== Verbascose ==

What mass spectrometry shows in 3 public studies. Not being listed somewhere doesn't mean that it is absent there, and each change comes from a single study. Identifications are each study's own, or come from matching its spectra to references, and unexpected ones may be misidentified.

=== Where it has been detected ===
jejunum lumen (Homo sapiens)  1 study
cecal contents (Mus musculus)  1 study
cecal contents (Mus musculus with Eggerthella lenta)  1 study
large intestine contents (Mus musculus)  1 study
large intestine contents (Mus musculus with Eggerthella lenta)  1 study
small intestine contents (Mus musculus)  1 study
small intestine contents (Mus musculus with Eggerthella lenta)  1 study

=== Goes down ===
infested gallery phloem vs adjacent uninfested phloem, in phloem of green ash (Fraxinus pennsylvanica) trees infested by emerald ash borer, sampled in a natural forest: 8× (n=4)